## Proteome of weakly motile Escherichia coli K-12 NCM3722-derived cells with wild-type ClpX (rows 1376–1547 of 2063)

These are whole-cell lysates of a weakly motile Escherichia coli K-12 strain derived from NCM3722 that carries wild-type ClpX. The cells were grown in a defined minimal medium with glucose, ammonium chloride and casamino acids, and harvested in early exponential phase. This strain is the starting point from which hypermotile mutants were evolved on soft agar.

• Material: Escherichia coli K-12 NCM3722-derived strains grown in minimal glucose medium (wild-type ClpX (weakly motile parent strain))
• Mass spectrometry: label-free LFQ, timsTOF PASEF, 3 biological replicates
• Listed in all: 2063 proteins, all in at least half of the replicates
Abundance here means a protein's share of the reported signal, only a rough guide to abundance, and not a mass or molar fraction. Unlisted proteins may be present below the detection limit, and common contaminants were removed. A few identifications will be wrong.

1376. AA953_RS06715(sfsA) – sugar fermentation stimulation protein A [WP_000396036.1] — 54 ppm
1377. AA953_RS02855(corA) – magnesium transporter CorA [WP_000947159.1] — 54 ppm
1378. AA953_RS06865(rseP) – zinc metallopeptidase RseP [WP_001295561.1] — 54 ppm
1379. lrhA – Probable HTH-type transcriptional regulator LrhA [P36771] — 54 ppm
1380. ggt – Glutathione hydrolase proenzyme [P18956] — 54 ppm
1381. AA953_RS09730(tolQ) – Tol-Pal system subunit TolQ [WP_001307062.1] — 54 ppm
1382. AA953_RS21560(yggN) – Uncharacterized protein YggN [WP_000984796.1] — 54 ppm
1383. AA953_RS01760(trmL) – tRNA (cytidine(34)-2-O)-methyltransferase [WP_000932347.1] — 53 ppm
1384. AA953_RS17365(cdd) – cytidine deaminase [WP_000553555.1] — 53 ppm
1385. AA953_RS01935(slmA) – nucleoid occlusion factor SlmA [WP_000818601.1] — 53 ppm
1386. AA953_RS13000(sapF) – peptide transport system ATP-binding protein SapF [WP_000573407.1] — 52 ppm
1387. AA953_RS16200(otsA) – trehalose-6-phosphate synthase [WP_001295646.1] — 52 ppm
1388. hisP – Histidine/lysine/arginine/ornithine transport ATP-binding protein HisP [P07109] — 52 ppm
1389. AA953_RS08465(ybbO) – short-chain dehydrogenase/reductase [WP_001298340.1] — 52 ppm
1390. yuaX – Uncharacterized protein YuaX [Q9JMR7] — 52 ppm
1391. AA953_RS18150(yfbR) – 5-deoxynucleotidase [WP_000813859.1] — 52 ppm
1392. AA953_RS17445(yeiE) – transcriptional regulator [WP_000548294.1] — 52 ppm
1393. mcrB – Type IV methyl-directed restriction enzyme EcoKMcrB subunit [P15005] — 52 ppm
1394. AA953_RS04125(yjbR) – DUF419 family protein [WP_000155657.1] — 51 ppm
1395. AA953_RS15875(yebU) – 16S rRNA m(5)C1407 methyltransferase,SAM-dependent protein [WP_001352260.1] — 51 ppm
1396. iaaA – Isoaspartyl peptidase [P37595] — 51 ppm
1397. rlmA – 23S rRNA (guanine(745)-N(1))-methyltransferase [P36999] — 51 ppm
1398. AA953_RS07535(betA) – choline dehydrogenase [WP_001159094.1] — 51 ppm
1399. AA953_RS03500(metF) – 5,10-methylenetetrahydrofolate reductase [WP_000007523.1] — 50 ppm
1400. AA953_RS07410(yagU) – integral membrane protein [WP_001019920.1] — 50 ppm
1401. AA953_RS03200(yihX) – alpha-D-glucose-1-phosphate phosphatase YihX [WP_001295269.1] — 50 ppm
1402. AA953_RS04920(cycA) – amino acid permease [WP_000228346.1] — 50 ppm
1403. amyA – Cytoplasmic alpha-amylase [P26612] — 50 ppm
1404. tnpX – Putative transposon gamma-delta 80.3 kDa protein [Q00042] — 50 ppm
1405. AA953_RS00765(glpE) – thiosulfate sulfurtransferase [WP_000371928.1] — 50 ppm
1406. lpxM – Lipid A biosynthesis myristoyltransferase [P24205] — 50 ppm
1407. djlA – Co-chaperone protein DjlA [P31680] — 50 ppm
1408. AA953_RS17430(yeiG) – S-formylglutathione hydrolase YeiG [WP_000425438.1] — 49 ppm
1409. ypeA – Acetyltransferase YpeA [P76539] — 49 ppm
1410. AA953_RS04160(ghxP) – permease [WP_000106882.1] — 49 ppm
1411. AA953_RS06375(ilvH) – acetolactate synthase small subunit [WP_001300383.1] — 49 ppm
1412. slp – Outer membrane protein Slp [P37194] — 49 ppm
1413. AA953_RS17605(yejM) – membrane protein [WP_000256203.1] — 49 ppm
1414. dicA – HTH-type transcriptional regulator DicA [P06966] — 49 ppm
1415. yecM – Protein YecM [P52007] — 48 ppm
1416. intS – Prophage integrase IntS [P37326] — 48 ppm
1417. AA953_RS10705(rumB) – 23S rRNA (uracil(747)-C(5))-methyltransferase RlmC [WP_001149682.1] — 48 ppm
1418. AA953_RS06030(mogA) – molybdopterin adenylyltransferase [WP_001295414.1] — 48 ppm
1419. yqjG – Glutathionyl-hydroquinone reductase YqjG [P42620] — 47 ppm
1420. tcyN – L-cystine transport system ATP-binding protein TcyN [P37774] — 47 ppm
1421. AA953_RS08375(hemH) – ferrochelatase [WP_001250103.1] — 47 ppm
1422. menF – Isochorismate synthase MenF [P38051] — 47 ppm
1423. yibQ – Uncharacterized protein YibQ [P37691] — 47 ppm
1424. AA953_RS12625(narX) – nitrate/nitrite two-component system sensor histidine kinase [WP_000918073.1] — 47 ppm
1425. waaL – O-antigen ligase [P27243] — 47 ppm
1426. AA953_RS00955(ftsX) – cell division protein FtsX [WP_001042003.1] — 47 ppm
1427. yafJ – Putative glutamine amidotransferase YafJ [Q47147] — 46 ppm
1428. asmA – Protein AsmA [P28249] — 46 ppm
1429. AA953_RS13240(ogt) – hypothetical protein [WP_000945011.1] — 46 ppm
1430. AA953_RS19680(trxC) – thiol disulfide reductase thioredoxin [WP_001098726.1] — 46 ppm
1431. yjiA – Zinc chaperone YjiA [P24203] — 46 ppm
1432. AA953_RS03595(argB) – acetylglutamate kinase [WP_001295507.1] — 46 ppm
1433. AA953_RS18355(smrB) – hypothetical protein, partial [WP_000730806.1] — 46 ppm
1434. yjgR – Uncharacterized protein YjgR [P39342] — 46 ppm
1435. birA – Bifunctional ligase/repressor BirA [P06709] — 46 ppm
1436. AA953_RS02285(rnpA) – ribonuclease P protein component [WP_000239730.1] — 46 ppm
1437. AA953_RS11050(ldtD) – transpeptidase [WP_000925969.1] — 45 ppm
1438. dedD – Cell division protein DedD [P09549] — 45 ppm
1439. yiiM – Protein YiiM [P32157] — 45 ppm
1440. AA953_RS22945(nanA) – N-acetylneuraminate lyase [WP_000224714.1] — 45 ppm
1441. AA953_RS11010(ycaR) – peroxide and acid resistance protein, UPF0434 family [WP_000350058.1] — 45 ppm
1442. AA953_RS19215(hda) – DnaA regulatory inactivator Hda, partial [WP_001302391.1] — 45 ppm
1443. AA953_RS02745(wecG) – UDP-N-acetyl-D-mannosaminuronic acid transferase [WP_001064040.1] — 45 ppm
1444. yajR – Inner membrane transport protein YajR [P77726] — 44 ppm
1445. dkgB – Methylglyoxal reductase DkgB [P30863] — 44 ppm
1446. malY – Protein MalY [P23256] — 44 ppm
1447. AA953_RS21830(yqhA) – TIGR00645 family protein [WP_000439331.1] — 44 ppm
1448. AA953_RS03350(cpxA) – two-component sensor histidine kinase [WP_000580417.1] — 44 ppm
1449. pliG – Inhibitor of g-type lysozyme [P76002] — 44 ppm
1450. bcsG – Cellulose biosynthesis protein BcsG [P37659] — 44 ppm
1451. AA953_RS14230(glsB) – glutaminase 2 [WP_000257409.1] — 44 ppm
1452. AA953_RS06580(yacL) – UPF0231 family protein [WP_000384306.1] — 43 ppm
1453. pabA – Aminodeoxychorismate synthase component 2 [P00903] — 43 ppm
1454. AA953_RS21590(mltC) – lytic murein transglycosylase [WP_000760323.1] — 43 ppm
1455. rbbA – Ribosome-associated ATPase [P37624] — 43 ppm
1456. waaB – Lipopolysaccharide 1,6-galactosyltransferase [P27127] — 43 ppm
1457. fadE – Acyl-coenzyme A dehydrogenase [Q47146] — 43 ppm
1458. letB – Lipophilic envelope-spanning tunnel protein B [P76272] — 43 ppm
1459. gpr – L-glyceraldehyde 3-phosphate reductase [Q46851] — 43 ppm
1460. AA953_RS20665(mazG) – nucleoside triphosphate pyrophosphohydrolase [WP_001071648.1] — 43 ppm
1461. ascG – HTH-type transcriptional regulator AscG [P24242] — 42 ppm
1462. yfdH – Prophage bactoprenol glucosyl transferase homolog [P77293] — 42 ppm
1463. AA953_RS04985(tamA) – outer membrane protein, OMP85 family [WP_001269327.1] — 42 ppm
1464. AA953_RS12075(nagK) – N-acetyl-D-glucosamine kinase [WP_000291270.1] — 42 ppm
1465. AA953_RS18860(murQ) – N-acetylmuramic acid 6-phosphate etherase [WP_001159160.1] — 41 ppm
1466. yfiH – Purine nucleoside phosphorylase YfiH [P33644] — 41 ppm
1467. ybjS – Uncharacterized protein YbjS [P75821] — 41 ppm
1468. ampD – 1,6-anhydro-N-acetylmuramyl-L-alanine amidase AmpD [P13016] — 41 ppm
1469. AA953_RS10830(clpS) – ATP-dependent Clp protease adaptor ClpS [WP_000520781.1] — 41 ppm
1470. pdxI – Pyridoxine 4-dehydrogenase [P25906] — 41 ppm
1471. AA953_RS03435(rraA) – ribonuclease E activity regulator RraA [WP_000872908.1] — 40 ppm
1472. csqR – HTH-type transcriptional repressor CsqR [P32144] — 40 ppm
1473. AA953_RS02735(wecF) – TDP-N-acetylfucosamine:lipid II N-acetylfucosaminyltransferase [WP_000217234.1] — 40 ppm
1474. AA953_RS02715(rffH) – glucose-1-phosphate thymidylyltransferase 2 [WP_000676056.1] — 40 ppm
1475. AA953_RS20805(gcvA) – glycine cleavage system transcriptional activator [WP_000044401.1] — 40 ppm
1476. AA953_RS11210(matP) – macrodomain Ter protein [WP_000877161.1] — 40 ppm
1477. nrdF – Ribonucleoside-diphosphate reductase 2 subunit beta [P37146] — 40 ppm
1478. AA953_RS00415(prkB) – phosphoribulokinase [WP_001274680.1] — 40 ppm
1479. AA953_RS03795(nfi) – endonuclease V [WP_000362388.1] — 40 ppm
1480. AA953_RS04970(ytfL) – transporter [WP_000935036.1] — 40 ppm
1481. lnt – Apolipoprotein N-acyltransferase [P23930] — 39 ppm
1482. AA953_RS06930(rof) – Rho-binding antiterminator [WP_000062312.1] — 39 ppm
1483. AA953_RS05815(rimI) – ribosomal-protein-alanine N-acetyltransferase RimI [WP_001092461.1] — 39 ppm
1484. AA953_RS21790(hybC) – hydrogenase-2 large chain [WP_000083065.1] — 39 ppm
1485. mhpR – DNA-binding transcriptional activator MhpR [P77569] — 39 ppm
1486. ybjI – 5-amino-6-(5-phospho-D-ribitylamino)uracil phosphatase YbjI [P75809] — 39 ppm
1487. AA953_RS00900(ugpB) – glycerol-3-phosphate ABC transporter substrate-binding protein [WP_000803190.1] — 39 ppm
1488. AA953_RS05950(creA) – protein CreA [WP_000875487.1] — 39 ppm, seen in 2 of 3
1489. dusC – tRNA-dihydrouridine(16) synthase [P33371] — 39 ppm
1490. AA953_RS22995(degS) – serine endoprotease [WP_000497723.1] — 39 ppm
1491. AA953_RS09710(cydB) – putative uncharacterized protein [WP_000568275.1] — 39 ppm
1492. AA953_RS10275(bioF) – 8-amino-7-oxononanoate synthase [WP_000118826.1] — 39 ppm
1493. AA953_RS03525(gldA) – glycerol dehydrogenase [WP_000374004.1] — 39 ppm
1494. AA953_RS11750(lpxL) – lipid A biosynthesis lauroyltransferase [WP_000183364.1] — 39 ppm
1495. ytfB – Cell division protein YtfB [P39310] — 39 ppm
1496. AA953_RS06400(ftsL) – cell division protein FtsL [WP_000625658.1] — 39 ppm
1497. AA953_RS11235(yccS) – Inner membrane protein YccS [WP_001382153.1] — 38 ppm
1498. AA953_RS16520(dcm) – DNA cytosine methyltransferase [WP_001157239.1] — 38 ppm
1499. frlR – Probable fructoselysine utilization operon transcriptional repressor [P45544] — 38 ppm
1500. aceB – Malate synthase A [P08997] — 38 ppm
1501. ycaC – Probable hydrolase YcaC [P21367] — 38 ppm
1502. hexR – HTH-type transcriptional regulator HexR [P46118] — 38 ppm
1503. AA953_RS11240(yccF) – inner membrane protein YccF [WP_001261235.1] — 38 ppm
1504. ubiK – Ubiquinone biosynthesis accessory factor UbiK [Q46868] — 38 ppm
1505. bcsC – Cellulose synthase operon protein C [P37650] — 38 ppm
1506. AA953_RS01140(rsmJ) – Oligopeptidase A [WP_000686620.1] — 38 ppm
1507. chiA – Probable bifunctional chitinase/lysozyme [P13656] — 38 ppm
1508. epmC – Elongation factor P lysine hydroxylase [P76938] — 38 ppm
1509. AA953_RS10295(ybhK) – hypothetical protein [WP_001295302.1] — 38 ppm
1510. treR – HTH-type transcriptional regulator TreR [P36673] — 38 ppm
1511. waaY – Lipopolysaccharide core heptose(II) kinase WaaY [P27240] — 38 ppm
1512. yehS – Uncharacterized protein YehS [P33355] — 38 ppm
1513. AA953_RS01735(yibT) – hypothetical protein [WP_000517100.1] — 37 ppm, seen in 2 of 3
1514. sufB – Iron-sulfur cluster assembly protein SufB [P77522] — 37 ppm
1515. AA953_RS18035(rbn) – ribonuclease Z [WP_001300687.1] — 37 ppm
1516. AA953_RS02880(pldA) – phospholipase A(1) [WP_001259700.1] — 37 ppm
1517. AA953_RS02485(asnC) – AsnC family transcriptional regulator [WP_000432970.1] — 37 ppm
1518. waaC – Lipopolysaccharide heptosyltransferase 1 [P24173] — 37 ppm
1519. topB – DNA topoisomerase 3 [P14294] — 37 ppm
1520. AA953_RS13045(puuD) – gamma-glutamyl-gamma-aminobutyrate hydrolase [WP_001300506.1] — 37 ppm
1521. AA953_RS18615(ypdB) – protein MrkE [WP_001295458.1] — 37 ppm
1522. AA953_RS10245(AA953_RS10245) – protein ea47 [WP_000162952.1] — 37 ppm
1523. potF – Putrescine-binding periplasmic protein PotF [P31133] — 37 ppm
1524. AA953_RS13080(pspB) – phage shock protein B [WP_001274963.1] — 37 ppm
1525. waaS – Lipopolysaccharide core biosynthesis protein WaaS [P27126] — 36 ppm
1526. AA953_RS20775(fucI) – L-fucose isomerase [WP_000724153.1] — 36 ppm
1527. fhuE – Hydroxamate siderophore receptor FhuE [P16869] — 36 ppm, seen in 2 of 3
1528. qseC – Sensor protein QseC [P40719] — 36 ppm
1529. AA953_RS09210(mrdA) – penicillin-binding protein 2 [WP_000776191.1] — 36 ppm
1530. AA953_RS09250(ybeL) – DUF1451 family protein [WP_001044880.1] — 36 ppm
1531. hemW – Heme chaperone HemW [P52062] — 36 ppm
1532. AA953_RS16375(yedF) – SirA-like protein [WP_000790504.1] — 36 ppm
1533. AA953_RS23520(resD) – resolvase [WP_000016982.1] — 36 ppm
1534. AA953_RS18015(menD) – bifunctional 2-oxoglutarate decarboxylase/ SHCHC synthase [WP_001295284.1] — 36 ppm
1535. btsT – Pyruvate/proton symporter BtsT [P39396] — 35 ppm
1536. paaX – Transcriptional repressor PaaX [P76086] — 35 ppm
1537. AA953_RS21535(yggU) – UPF0235 family protein [WP_000994920.1] — 35 ppm
1538. curA – NADPH-dependent curcumin reductase [P76113] — 35 ppm
1539. nanY – 2,7-anhydro-N-acetylneuraminate hydratase [P39353] — 35 ppm
1540. mobA – Molybdenum cofactor guanylyltransferase [P32173] — 35 ppm
1541. ynjB – Protein YnjB [P76223] — 35 ppm
1542. tonB – Protein TonB [P02929] — 35 ppm
1543. intA – Prophage integrase IntA [P32053] — 35 ppm
1544. rnlA – mRNA endoribonuclease toxin LS [P52129] — 35 ppm
1545. AA953_RS12560(prmC) – protein-(glutamine-N5) methyltransferase, release factor-specific [WP_000456467.1] — 35 ppm
1546. dsbD – Thiol:disulfide interchange protein DsbD [P36655] — 35 ppm
1547. AA953_RS07985(phoB) – DNA-binding response regulator [WP_000113933.1] — 35 ppm